## MYPN myopalladin in Equus caballus

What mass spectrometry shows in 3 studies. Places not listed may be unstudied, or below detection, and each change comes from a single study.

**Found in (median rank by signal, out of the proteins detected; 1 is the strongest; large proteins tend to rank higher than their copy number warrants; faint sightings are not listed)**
  right ventricle	#870 of 4600 (1 study)
  left atrium	#980 of 3500 (2 studies, 820 to 1200)
  left ventricle	#1300 of 3600 (2 studies, 890 to 1800)
  right atrium	#1600 of 3900 (2 studies, 1000 to 2100)